== Compounds identified in an ethanol extract of raspberry (Rubus idaeus) fruit ==

Whole raspberry fruit was extracted with ethanol and analysed by reversed-phase liquid chromatography with tandem mass spectrometry in positive ion mode. Compounds were named by library matching of fragment spectra, which captures only a subset of the fruit's metabolites.

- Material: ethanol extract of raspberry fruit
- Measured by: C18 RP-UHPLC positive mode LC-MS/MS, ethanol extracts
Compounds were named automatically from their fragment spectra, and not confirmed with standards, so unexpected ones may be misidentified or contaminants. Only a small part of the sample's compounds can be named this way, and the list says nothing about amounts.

- Afzelechin
- Citric acid
- Ellagic acid
- Glycerophosphocholine
- Tryptophan
- Tyrosine

Ellagic acid stands out because raspberries are rich in ellagitannins, which release it on hydrolysis. Citric acid is the main organic acid of the fruit, and afzelechin is a flavan-3-ol related to catechin.